## PRAF2 (PRA1 family protein) in Equus caballus

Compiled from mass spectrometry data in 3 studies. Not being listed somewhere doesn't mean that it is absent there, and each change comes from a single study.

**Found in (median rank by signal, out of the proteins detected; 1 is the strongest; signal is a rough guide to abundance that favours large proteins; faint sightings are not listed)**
- articular cartilage  no. 1100 of 3000 (1 study)
- superficial digital flexor tendon  no. 1600 of 4600 (1 study)
- deep digital flexor tendon  no. 1600 of 3900 (1 study)
- common digital extensor tendon  no. 1800 of 3800 (1 study)
- right atrium  no. 3200 of 4800 (1 study)